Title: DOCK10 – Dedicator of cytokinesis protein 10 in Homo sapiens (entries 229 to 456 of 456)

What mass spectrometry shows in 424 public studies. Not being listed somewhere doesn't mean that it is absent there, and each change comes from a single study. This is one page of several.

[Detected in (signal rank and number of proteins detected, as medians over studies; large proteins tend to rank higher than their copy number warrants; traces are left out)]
  cerebral cortex [no. 3500 of 5600 (3 studies, 3000 to 3700)]
  DU145 cells [no. 3700 of 6200 (2 studies, 3400 to 4000)]
  skull [no. 3400 of 5100 (1 study)]
  liver [no. 4100 of 7500 (2 studies, 3500 to 4700)]
  KMS-34 cells [no. 3200 of 4700 (1 study)]
  NB1 cells [no. 4300 of 8300 (2 studies, 3000 to 5700)]
  AMO-1 cells [no. 3500 of 5300 (1 study)]
  H1299 cells [no. 4200 of 7500 (2 studies, 4000 to 4400)]
  vertebra [no. 3700 of 5700 (1 study)]
  blood neutrophils [no. 3500 of 5000 (1 study)]
  induced neurons [no. 4100 of 7000 (2 studies, 4000 to 4300)]
  colorectal tumor [no. 4400 of 8000 (2 studies, 3900 to 5000)]
  AGS cells [no. 3600 of 5300 (3 studies, 3100 to 3800)]
  gingival fibroblasts (Homo sapiens with Human alphaherpesvirus 1) [no. 3600 of 5200 (1 study)]
  U251 cells [no. 3700 of 5400 (3 studies, 2400 to 4000)]
  NCI-H2030 cells [no. 4000 of 6200 (1 study)]
  umbilical vein endothelial cells [no. 4100 of 6500 (1 study)]
  T24 cells [no. 4500 of 7700 (2 studies, 2700 to 6300)]
  Ramos cells [no. 4100 of 6600 (3 studies, 2700 to 4200)]
  cancer-associated fibroblasts [no. 4200 of 6700 (2 studies, 3800 to 4600)]
  blood outgrowth endothelial cells [no. 4700 of 8300 (1 study)]
  differentiated neural progenitor cells [no. 4000 of 5900 (1 study)]
  pericytes [no. 4200 of 6500 (1 study)]
  Hep3B2.1-7 cells [no. 4200 of 6600 (1 study)]
  midbrain organoids [no. 4100 of 6300 (1 study)]
  LS180 cells [no. 5500 of 11000 (1 study)]
  breast [no. 4000 of 5900 (1 study)]
  HMC3 cells [no. 4700 of 8100 (2 studies, 4700 to 4800)]
  bone marrow plasma cells [no. 4100 of 5900 (1 study)]
  thoracic aorta [no. 4400 of 6800 (1 study)]
  IMR-90 cells [no. 4600 of 7500 (1 study)]
  head and neck squamous cell carcinoma tumor [no. 5100 of 9200 (1 study)]
  pericytes (Homo sapiens with Human immunodeficiency virus 1 with Severe acute respiratory syndrome coronavirus 2) [no. 4300 of 6500 (1 study)]
  SH-SY5Y cells [no. 5000 of 8700 (5 studies, 3500 to 6300)]
  cardiac endothelial cells [no. 4900 of 8400 (1 study)]
  pericytes (Homo sapiens with Severe acute respiratory syndrome coronavirus 2) [no. 4400 of 6500 (1 study)]
  liver metastasis [no. 4600 of 7000 (1 study)]
  induced pluripotent stem cells [no. 4700 of 7300 (2 studies, 4500 to 4800)]
  adrenal gland [no. 4600 of 6900 (2 studies, 4000 to 5100)]
  Mast97 cells [no. 5100 of 8700 (1 study)]
  placenta barrier model [no. 4700 of 7000 (1 study)]
  mobilized peripheral blood CD34+ cells [no. 5200 of 8300 (1 study)]
  MAST109 cells [no. 5400 of 8700 (1 study)]
  HCT116 cells [no. 6000 of 11000 (1 study)]
  MCF7 cells [no. 5500 of 8600 (3 studies, 5000 to 6100)]
  OVCAR-3 cells [no. 5600 of 8700 (2 studies, 4300 to 6800)]
  lymphoma cell lines [no. 5700 of 9100 (1 study)]
  HEK293 cells [no. 6000 of 9500 (2 studies, 5200 to 6800)]
  liver endothelial cells [no. 5600 of 8400 (1 study)]
  ovarian tumor [no. 5600 of 8100 (2 studies, 4900 to 6200)]
  Huh7 cells [no. 6100 of 9500 (2 studies, 5200 to 7000)]

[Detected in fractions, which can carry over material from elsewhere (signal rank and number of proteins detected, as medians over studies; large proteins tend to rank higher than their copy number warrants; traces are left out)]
  primary NK cells, extracellular vesicles [no. 28 of 1700 (1 study)]
  fibroblasts, organelles (Homo sapiens with Murine respirovirus) [no. 200 of 6700 (1 study)]
  plasma cells, cell surface [no. 150 of 3500 (1 study)]
  fibroblasts, organelles [no. 210 of 6700 (1 study)]
  fibroblasts, nucleus [no. 400 of 6600 (1 study)]
  fibroblasts, nucleus (Homo sapiens with Murine respirovirus) [no. 420 of 6600 (1 study)]
  natural killer cells, extracellular vesicles [no. 140 of 700 (1 study)]
  KOPN-8 cells, cell surface [no. 320 of 2100 (1 study)]
  regulatory T cells, extracellular vesicles [no. 200 of 840 (1 study)]
  CD4+ T cells, extracellular vesicles [no. 260 of 1000 (1 study)]
  T47D cells, mitochondria [no. 400 of 2100 (1 study)]
  C91/PL cells, virions (Homo sapiens with Human T-lymphotropic virus 1) [no. 410 of 2100 (1 study)]
  HFFF-TERT fibroblasts, cell surface [no. 450 of 1900 (2 studies, 230 to 670)]
  MOLM-14 cells, extracellular vesicles [no. 580 of 2800 (1 study)]
  angular gyrus, sarkosyl-insoluble fraction [no. 940 of 7500 (1 study)]
  Jurkat cells, extracellular vesicles [no. 750 of 4100 (2 studies, 430 to 1100)]
  blood plasma, depleted of abundant proteins [no. 730 of 2900 (2 studies, 120 to 1300)]
  PC-3 cells, membranes [no. 970 of 4600 (1 study)]
  spinal cord, synaptoneurosomes [no. 1200 of 5500 (1 study)]
  metastatic melanoma tissue, extracellular vesicles [no. 1400 of 6000 (1 study)]
  brain white matter, myelin [no. 1200 of 4600 (1 study)]
  cerebral cortex, synaptoneurosomes [no. 1400 of 5400 (1 study)]
  A549 cells, early endosomes (Homo sapiens with Influenza A virus) [no. 1800 of 7400 (1 study)]
  fibroblasts, cytosol [no. 1800 of 6100 (1 study)]
  fibroblasts, cytosol (Homo sapiens with Murine respirovirus) [no. 1700 of 5900 (1 study)]

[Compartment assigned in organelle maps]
  plasma membrane (UniProt gives nucleus and cytoplasm) [HFFF2 cells, fibroblasts]

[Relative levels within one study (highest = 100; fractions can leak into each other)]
  thyroid cancer cells 100, haematopoietic and lymphoid cancer cell lines 69, pleura cancer cell lines 68, kidney cancer cell lines 58, down to autonomic ganglia cancer cell lines 16
  BT-549 cells 100, MCF7 cells 30, HCC70 cells 22, LCC2 cells 21, down to HCC1954 cells 16
  HCC38 cells 100, MDA-MB-157 cells 90, HCC1419 cells 38, MCF7 cells 32, down to BT-20 cells 21
  BT-549 cells 100, MDA-MB-231 cells 40, SUM185PE cells 36, HCC1937 cells 32, down to HCC2157 cells 23
  Kupffer cells 100, hepatic stellate cells 10, liver sinusoidal endothelial cells 5
  foreskin fibroblasts 100, embryoid bodies 12, induced pluripotent stem cells 8
  foreskin fibroblasts 100, embryoid bodies 32, embryonic stem cells 27
  foreskin fibroblasts 100, embryoid bodies 24, embryonic stem cells 23
  KOPN-8 cells cell surface 100, SEM cells cell surface 27, EBV B lymphoblastoid cells cell surface 22, REH cells cell surface 10, down to BV-173 cells cell surface 2
  OCI-AML2 cells 100, OCI-AML3 cells 85, MM1 cells 74, Mono-Mac-6 cells 74, down to NB4 cells 2
  TALL-104 cells 100, 697 cells 73, KOPN-8 cells 57, Kasumi-2 cells 47, down to KARPAS-45 cells 11
  COR-L24 cells 100, SU.86.86 cells 63, KYSE-270 cells 3, TT cells 2
  HUVEC 100, iPSC-derived endothelial cells 30, induced pluripotent stem cells 12
  RPE1 cells 100, U2OS cells 35, HCT116 cells 5, HEK293T cells 5
  HLE cells 100, HLF cells 69, PH5CH hepatocytes 45, SNU-387 cells 25, down to HepG2 cells 1
  BLM cells 100, NCI-H2030 cells 85, LPS141 cells 85, SK-MEL-2 cells 83, down to MCF7 cells 4
  GAMG cells 100, Jurkat cells 46, A549 cells 15, U2OS cells 7, down to HepG2 cells 1
  HLE cells 100, HLF cells 69, PH5CH cells 45, PH5CH-LTm cells 41, down to HepG2 cells 1
  NOMO-1 cells 100, MOLM-16 cells 31, K562 cells 20

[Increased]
  TGS1 knockdown vs control shRNA [human acute myeloid leukaemia cells]: 1.7× (n=3)
  96 h after BCR stimulation vs before stimulation [primary chronic lymphocytic leukemia B cells from peripheral blood of patients, cultured ex vivo]: 1.6× (n=6)
  gefitinib-resistant HCC827/GR vs parental HCC827 [human HCC827 lung adenocarcinoma cells]: quantified only in GR resistant (n=3)
  day 10 vs day 0 of neuronal differentiation [H9 human embryonic stem cells differentiating into induced neurons by NGN2 induction]: 1.5× (n=2)
  day 12 vs day 0 of neuronal differentiation [H9 human embryonic stem cells differentiating into induced neurons by NGN2 induction]: 1.6× (n=2)
  ATG12 knockout vs wild type [day-12 induced neurons derived from human H9 embryonic stem cells]: 1.3× (n=3)
  day 7 of neuronal induction vs undifferentiated iPSCs [human iPSC-derived cells carrying doxycycline-inducible NGN2, cultured feeder-free]: 2.8× (n=3)
  day 14 of neuronal induction vs undifferentiated iPSCs [human iPSC-derived cells carrying doxycycline-inducible NGN2, cultured feeder-free]: 2.1× (n=3)
  TGF-β1 (10 days) vs untreated [human MCF10A cells]: 2.1× (n=2)
  cisplatin-resistant vs cisplatin-sensitive [human MDA-MB-231 triple-negative breast cancer cells]: 2.3× (n=3)
  radioresistant vs parental (radiosensitive) [human MDA-MB-231 triple-negative breast cancer cells]: 2.7× (n=3)
  CPYPP (10 µM, 24 h) vs untreated [human MDA-MB-435 cells]: 2.1× (n=2)
  PMA (96 h) vs untreated [human MO3.13 oligodendroglial cell line]: 1.9× (n=3)
  PMA vs untreated [human MO3.13 oligodendroglial cell line]: 1.7× (n=3)
  LPS (100 ng/ml, 4 h) vs unstimulated [CD14+ monocytes purified from human peripheral blood and cultured 4 h in RPMI with 5% FCS]: 3.6× (n=5)
  day 3 vs day 0 of neuronal induction, 2D culture [human ReNcell neural stem cells differentiated into neurons]: 1.5× (n=2)
  day 8 vs day 0 of neuronal induction, 2D culture [human ReNcell neural stem cells differentiated into neurons]: 1.3× (n=2)
  day 8 vs day 0 of neuronal induction, 3D culture [human ReNcell neural stem cells differentiated into neurons]: 1.3× (n=2)
  10 µM TBBPA vs DMSO (8 days) [in vitro differentiated human SGBS adipocytes]: 1.7× (n=4)
  10 µM TCBPA vs DMSO (8 days) [in vitro differentiated human SGBS adipocytes]: 1.5× (n=4)
  FT671 vs DMSO, undifferentiated [human SH-SY5Y neuroblastoma cells]: 1.9× (n=3)
  TNF plus cycloheximide (4 h) vs before treatment [culture supernatant of human THP-1 cells]: 2.8× (n=4)
  PMA-differentiated M0 macrophages vs undifferentiated THP-1 monocytes [PMA-differentiated human THP-1 macrophages vs human THP-1 cells]: 2.6× (n=3)
  prostratin vs untreated [human U1 promonocytic cells latently infected with HIV-1]: 2× (n=3)
  prostratin vs untreated [human U937 promonocytic cells]: 2.3× (n=3)
  DON plus prostratin vs untreated [human U937 promonocytic cells]: 1.3× (n=3)

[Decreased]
  dexamethasone (1 µM, 48 h) vs untreated [human A549 lung adenocarcinoma cells]: 2.6× (n=4)
  osteogenic induction for 14 days vs growth medium (day 0), mock control cells [human ASC/TERT1 adipose-derived mesenchymal stem cells carrying an empty vector]: 2.1× (n=3)
  osteogenic induction for 14 days vs growth medium (day 0), control shRNA cells [human ASC/TERT1 adipose-derived mesenchymal stem cells carrying a control shRNA vector]: 2.2× (n=3)
  EBV infection (2 days) vs uninfected [primary B cells isolated from human peripheral blood and cultured]: 1.6× (n=3)
  EBV infection (4 days) vs uninfected [primary B cells isolated from human peripheral blood and cultured]: 1.5× (n=3)
  EBV infection (7 days) vs uninfected [primary B cells isolated from human peripheral blood and cultured]: 1.3× (n=3)
  STBD1 siRNA knockdown vs control siRNA [human clear cell renal cell carcinoma (ccRCC) cell line cells]: 1.6× (n=3)
  everolimus vs DMSO [CT5-3hTERT cancer-associated fibroblast spheroids]: 1.9× (n=3)
  IQGAP1 knockout vs parental [human HFE145 gastric epithelial cells]: 2.3× (n=4)
  Ngn2-induced neurons (18 days) vs hiPSCs [human hiPSC-derived Ngn2-induced neurons vs human hiPSCs]: 4.7× (n=2)
  iPSC 201B7 vs parental dermal fibroblasts [human induced pluripotent stem cells 201B7 vs human dermal fibroblasts HDF1388 in culture]: quantified only in Fibroblasts (n=3)
  lesional psoriasis skin vs healthy control skin [laser-microdissected inner epidermis (excluding stratum corneum) of human skin biopsies]: 2.2× (n=8)
  pro-fibrotic conditions (no bFGF, higher seeding density) vs control (bFGF) [decellularized extracellular matrix deposited by iPSC-derived cardiac fibroblasts]: 2.4× (n=3)
  chronic BRAF-inhibitor resistant vs parental, both DMSO-treated [human K029A melanoma cells]: 4.7× (n=3)
  differentiation day 1 (24 h) vs proliferating myoblasts (day -1) [immortalized human KM155C25 skeletal muscle satellite cells]: 1.4× (n=3)
  differentiation day 2 (48 h) vs proliferating myoblasts (day -1) [immortalized human KM155C25 skeletal muscle satellite cells]: 1.7× (n=3)
  differentiation day 3 (72 h) vs proliferating myoblasts (day -1) [immortalized human KM155C25 skeletal muscle satellite cells]: 1.8× (n=3)
  differentiation day 4 (96 h) vs proliferating myoblasts (day -1) [immortalized human KM155C25 skeletal muscle satellite cells]: 1.9× (n=3)
  CL1-5 cell line vs CL1-0 cell line [membrane proteins from human lung adenocarcinoma cell lines]: quantified only in CL1-0 (n=3)
  doxycycline-induced EWSR1-FLI1 knockdown vs untreated [human MHH-ES-1 Ewing sarcoma cells with doxycycline-inducible EWSR1-FLI1 shRNA]: 1.8× (n=3)
  doxycycline-induced CDS2 knockout vs DMSO vehicle [human OMM2.5 uveal melanoma cells expressing Cas9 with a doxycycline-inducible CDS2 sgRNA]: 1.3× (n=3)
  wheldone (1 µM, 24 h) vs DMSO [human OV231 ovarian cancer cells]: 1.5× (n=3)
  differentiated vs undifferentiated, wild type [human SH-SY5Y neuroblastoma cells]: quantified only in Undiff WT (n=3)
  differentiation for 10 days vs undifferentiated, wild type [human SH-SY5Y neuroblastoma cells]: 2.3× (n=3)
  MZ1-resistant vs parental [human SUM159 breast cancer cells]: 2.7× (n=4)
  chronic vs acute stimulation at day 8 [in vitro stimulated primary human T cells]: 1.9× (n=3)
  temozolomide for 3 days vs untreated [human U251 glioblastoma cells under continuous temozolomide treatment]: 1.8× (n=5)
  temozolomide for 6 days vs untreated [human U251 glioblastoma cells under continuous temozolomide treatment]: 2.5× (n=5)
  temozolomide for 10 days vs untreated [human U251 glioblastoma cells under continuous temozolomide treatment]: 3.3× (n=5)
  temozolomide for 13 days vs untreated [human U251 glioblastoma cells under continuous temozolomide treatment]: 2.8× (n=5)
  temozolomide for 21 days vs untreated [human U251 glioblastoma cells under continuous temozolomide treatment]: 4.4× (n=5)
  TA shRNA knockdown vs no knockdown, both with doxycycline for 9 days [human WaGa Merkel cell carcinoma cells]: 2.5× (n=3)
  aging vs control [human WI-38 fibroblast cells]: 1.8×

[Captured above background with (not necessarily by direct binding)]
  CD9-TurboID vs cytosolic TurboID, 30 min biotin [streptavidin pull-downs of biotinylated proteins from CD9-knockout human A549 lung epithelial cells]: 10× (n=3)
  CD9-TurboID vs cytosolic TurboID, 60 min biotin [streptavidin pull-downs of biotinylated proteins from CD9-knockout human A549 lung epithelial cells]: 17× (n=3)
  CD9-TurboID vs cytosolic TurboID, 240 min biotin [streptavidin pull-downs of biotinylated proteins from CD9-knockout human A549 lung epithelial cells]: quantified only in CD9 uninfected 240 min (n=3)
  TCL1A antibody pull-down vs IgG isotype control [immunoprecipitates from human chronic lymphocytic leukemia cells vs immunoprecipitates from human B-cell lysates]: 2× (n=3)
  EV RNA-tagged pull-down vs control, 5 h co-incubation [RNA-binding protein pull-downs from human Jurkat T cells co-incubated with EVs from RBE cells]: quantified only in EV RNA 5 h (n=3)
  Kv1.3-TurboID fusion pull-down vs non-TurboID control pull-down [streptavidin pull-downs of biotinylated proteins from human Jurkat T cells]: quantified only in Kv1.3-TurboID (n=3)
  TYK2-TurboID vs TurboID-GFP-NES, both with IFN-α2 for 120 min [streptavidin pull-downs of biotinylated proteins from human MRC-5/hTERT lung fibroblasts expressing TurboID fusions]: quantified only in TYK2 120 min (n=3)
  surface biotinylation pull-down vs non-biotinylated control [KMT2A-rearranged B-cell precursor acute lymphoblastic leukemia patient-derived xenograft cells isolated from spleens of NSG mice]: quantified only in Biotinylated (n=11)
  surface-biotinylated capture vs control capture, normoxia [streptavidin pull-downs from human U87MG glioma cells]: quantified only in Surface normoxia (n=3)

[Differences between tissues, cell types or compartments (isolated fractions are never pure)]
  late vs early endosomes, infected without amphotericin B [Homo sapiens A549 cells]: 2.6× lower (n=3)
  primary adipocytes vs stromal vascular fraction [Homo sapiens]: 3.4× higher (n=7)
  P1 subpopulation vs unfractionated bulk sEVs [Homo sapiens cardiac progenitor cells extracellular vesicles]: 8.2× higher (n=4)
  nucleus vs cytosol, resting cells [Homo sapiens CD4+ T cells]: 1.7× higher (n=3)
  fibroblasts vs iPSCs [Homo sapiens]: 8.7× higher (n=3)
  foreskin fibroblasts vs H9 embryonic stem cells [Homo sapiens]: 3.6× higher (n=3)
  foreskin fibroblasts vs HS980 embryonic stem cells [Homo sapiens]: 4.3× higher (n=3)
  nuclear vs cytoplasmic fraction, mock-infected [Homo sapiens foreskin fibroblasts]: 5.1× lower (n=3)
  HLE cells vs PH5CH hepatocytes [Homo sapiens]: 2× higher (n=3)
  HUVECs vs iPSCs [Homo sapiens]: 5.3× higher (n=3)
  30,000 g pellet vs 10,000 g pellet [extracellular vesicles from conditioned medium of human Jurkat cells]: 2× higher (n=3)
  100,000 g pellet vs 10,000 g pellet [extracellular vesicles from conditioned medium of human Jurkat cells]: 3.7× higher (n=3)

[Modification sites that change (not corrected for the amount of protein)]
  S12 phosphorylation (Q96BY6): CRP-XL (10 µg/ml, 5 min) vs resting [washed blood platelets from healthy adult volunteers]: 2.2× higher (n=5)
  S1232 phosphorylation (Q96BY6): SCF (8 min) vs untreated [human skin-derived mast cells cultured from skin]: 2.4× higher (n=3)
  S1232 phosphorylation (Q96BY6): SCF (8 min) vs untreated [human skin-derived mast cells cultured from foreskin tissue]: 2.4× higher (n=3)
  S1257 phosphorylation (Q96BY6): HBSS starvation (1 h) vs fed DMEM [human A549 cells]: 1.9× higher (n=6)
  S1257 phosphorylation (Q96BY6): 30 min anti-IgM stimulation vs unstimulated, both with DMSO solvent [human BL-2 Burkitt lymphoma cells]: 1.5× lower (n=2)
  S1257 phosphorylation (Q96BY6): CRP-XL (10 µg/ml, 5 min) vs resting [washed blood platelets from healthy adult volunteers]: 1.5× higher (n=5)
  S1257 phosphorylation (Q96BY6): prostaglandin E2 vs untreated [human primary CD8+ T cells]: 2.2× higher (n=5)
  S1257 phosphorylation (Q96BY6): SCF (8 min) vs untreated [human skin-derived mast cells cultured from skin]: 3.9× lower (n=3)
  S1289 phosphorylation (Q96BY6): 10% serum (10 min) vs untreated [human cardiac myocytes (HCM) in culture]: 1.8× lower (n=4)
  S1289 phosphorylation (Q96BY6): activation for 15 min vs unstimulated [human Jurkat T cells]: 1.5× lower (n=3)
  S1289 phosphorylation (Q96BY6): activation for 6 h vs unstimulated [human Jurkat T cells]: 1.9× lower (n=3)
  S1292 phosphorylation (Q96BY6): CT45 siRNA vs control siRNA, untreated [human 59M ovarian cancer cells]: 2.2× higher (n=4)
  S1292 phosphorylation (Q96BY6): CT45 siRNA vs control siRNA, carboplatin [human 59M ovarian cancer cells]: 2.3× higher (n=4)
  S1292 phosphorylation (Q96BY6): CRP-XL (10 µg/ml, 5 min) vs resting [washed blood platelets from healthy adult volunteers]: 1.7× higher (n=5)
  S1292 phosphorylation (Q96BY6): 10% serum (10 min) vs untreated [human cardiac myocytes (HCM) in culture]: 1.6× higher (n=4)
  S1292 phosphorylation (Q96BY6): 10% serum (10 min) vs untreated [human HaCaT cells]: 42× lower (n=4)
  S1292 phosphorylation (Q96BY6): monkeypox virus infection (24 h) vs mock [human foreskin fibroblast HFF-1 cells]: 1.7× lower (n=5)
  S1292 phosphorylation (Q96BY6): overnight delay vs direct processing, both snap-frozen [mononuclear cells from acute myeloid leukemia patient blood, snap-frozen]: 8.3× lower (n=2)
  S1292 phosphorylation (Q96BY6): 10% serum (10 min) vs untreated [human ML-1 cells]: 1.8× higher (n=4)
  S1292 phosphorylation (Q96BY6): DYRK1B-SFB overexpression (doxycycline, 36 h) vs DYRK1B control line [human RPE1 epithelial cells]: 1.8× higher (n=2)
  S1292 and/or S1295 phosphorylation (Q96BY6): differentiated adipocytes (solvent) vs preadipocytes [differentiated human SGBS adipocytes at day 12 vs human SGBS preadipocytes]: quantified only in preadipocytes (n=4)
  S1295 phosphorylation (Q96BY6): CT45 siRNA vs control siRNA, untreated [human 59M ovarian cancer cells]: 2.1× higher (n=4)
  S1295 phosphorylation (Q96BY6): CT45 siRNA vs control siRNA, carboplatin [human 59M ovarian cancer cells]: 2.5× higher (n=4)
  S1295 phosphorylation (Q96BY6): CRP-XL (10 µg/ml, 5 min) vs resting [washed blood platelets from healthy adult volunteers]: 1.5× lower (n=5)
  S1295 phosphorylation (Q96BY6): 10% serum (10 min) vs untreated [human cardiac myocytes (HCM) in culture]: 2.6× higher (n=4)
  S1295 phosphorylation (Q96BY6): monkeypox virus infection (24 h) vs mock [human foreskin fibroblast HFF-1 cells]: 1.6× lower (n=5)
  S1295 phosphorylation (Q96BY6): 10% serum (10 min) vs untreated [human ML-1 cells]: 3.7× higher (n=4)
  S1295 phosphorylation (Q96BY6): SCF (8 min) vs untreated [human skin-derived mast cells cultured from skin]: 2.5× higher (n=3)
  S1318 phosphorylation (Q96BY6): hypoxia and glucose deprivation vs normoxia and glucose-replete [human 5637 bladder cancer cells]: 2.2× higher (n=3)
  S1318 phosphorylation (Q96BY6): long-term estrogen-deprived (LTED) vs parental, both serum-starved and unstimulated [human MCF7 breast cancer cells]: 5.9× higher (n=3)
  S1318 phosphorylation (Q96BY6): SCF (8 min) vs untreated [human skin-derived mast cells cultured from skin]: 2.2× lower (n=3)
  S1318 phosphorylation (Q96BY6): 10 µM L41 (72 h) vs untreated [human U251 glioblastoma cells]: 3.1× higher (n=4)
  S1318 phosphorylation (Q96BY6): 10 µM ALGERNON (72 h) vs untreated [human U251 glioblastoma cells]: 2× lower (n=4)
  S1322 phosphorylation (Q96BY6): 10% serum (10 min) vs untreated [human cardiac myocytes (HCM) in culture]: 12× lower (n=4)
  S1322 phosphorylation (Q96BY6): 10 µM L41 (72 h) vs untreated [human U251 glioblastoma cells]: 3× higher (n=4)
  S1322 phosphorylation (Q96BY6): 10 µM ALGERNON (72 h) vs untreated [human U251 glioblastoma cells]: 2× lower (n=4)
  S877 phosphorylation (Q96BY6): 10 µM L41 (72 h) vs untreated [human U251 glioblastoma cells]: 1.5× lower (n=4)
  T1228 phosphorylation (Q96BY6): CRP-XL (10 µg/ml, 5 min) vs resting [washed blood platelets from healthy adult volunteers]: 1.4× higher (n=5)
  T1231 phosphorylation (Q96BY6): CRP-XL (10 µg/ml, 5 min) vs resting [washed blood platelets from healthy adult volunteers]: 1.5× lower (n=5)
  T1260 phosphorylation (Q96BY6): 30 min anti-IgM stimulation vs unstimulated, both with DMSO solvent [human BL-2 Burkitt lymphoma cells]: 1.5× lower (n=2)
  T1323 phosphorylation (Q96BY6): 10 µM L41 (72 h) vs untreated [human U251 glioblastoma cells]: 2.8× higher (n=4)
  T1440 phosphorylation (Q96BY6): activation for 15 min vs unstimulated [human Jurkat T cells]: 1.6× lower (n=3)
  T1440 phosphorylation (Q96BY6): activation for 6 h vs unstimulated [human Jurkat T cells]: 3.6× lower (n=3)
  T1440 phosphorylation (Q96BY6): activation for 18 h vs unstimulated [human Jurkat T cells]: 1.6× higher (n=3)
  T1440 phosphorylation (Q96BY6): 18 nM carfilzomib (24 h) vs DMSO [human MM.1S multiple myeloma cells]: 6.5× higher (n=3)
  T1440 phosphorylation (Q96BY6): okadaic acid vs untreated [human retinal pigment epithelial cells]: 1.5× higher (n=3)
  T1440 phosphorylation (Q96BY6): 2 µM rosiglitazone vs solvent control [differentiated human SGBS adipocytes at day 12]: 1.8× lower (n=4)
  T1440 phosphorylation (Q96BY6): SCF (8 min) vs untreated [human skin-derived mast cells cultured from skin]: 1.9× lower (n=3)
  T1440 phosphorylation (Q96BY6): SCF (30 min) vs untreated [human skin-derived mast cells cultured from skin]: 1.5× lower (n=3)
  T1440 phosphorylation (Q96BY6): SCF (8 min) vs untreated [human skin-derived mast cells cultured from foreskin tissue]: 1.9× lower (n=3)
  T1440 phosphorylation (Q96BY6): SCF (30 min) vs untreated [human skin-derived mast cells cultured from foreskin tissue]: 1.5× lower (n=3)
  T196 phosphorylation (Q96BY6): CRP-XL (10 µg/ml, 5 min) vs resting [washed blood platelets from healthy adult volunteers]: 1.4× higher (n=5)